# AGPAT2, 1-acyl-sn-glycerol-3-phosphate acyltransferase in Cavia porcellus

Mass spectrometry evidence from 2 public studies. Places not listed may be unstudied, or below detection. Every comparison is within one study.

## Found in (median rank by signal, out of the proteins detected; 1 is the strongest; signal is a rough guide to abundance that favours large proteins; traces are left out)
* sclera [#3500 of 6100 (1 study)]
* choroid [#4200 of 6700 (1 study)]

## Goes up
* left ventricle free wall of guinea pig hearts; aortic constriction plus isoproterenol heart failure vs sham control: 1.4x (n=4)